**Magnesium-protoporphyrin IX monomethyl ester [oxidative] cyclase 1, chloroplastic (CRD1) in Chlamydomonas reinhardtii [Q9LD46]**

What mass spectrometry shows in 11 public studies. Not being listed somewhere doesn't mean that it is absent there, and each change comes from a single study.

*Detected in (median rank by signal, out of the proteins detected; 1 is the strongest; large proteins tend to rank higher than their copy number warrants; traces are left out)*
  cultured cells	#900 of 2800 (9 studies, middle half 700 to 1700)

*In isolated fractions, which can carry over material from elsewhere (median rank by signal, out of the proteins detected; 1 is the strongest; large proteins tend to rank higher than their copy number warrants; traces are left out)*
  cultured cells, thylakoid membranes	#90 of 1300 (1 study)

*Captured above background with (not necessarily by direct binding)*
  uL5c-HA pull-down vs untagged control, both after 15 min at 40 °C, in anti-HA pull-downs of plastid ribosomes (uL5c-HA) from Chlamydomonas reinhardtii CC-1690 cells vs anti-HA pull-downs from Chlamydomonas reinhardtii CC-1690 cells without HA-tagged protein: 8-fold (n=3)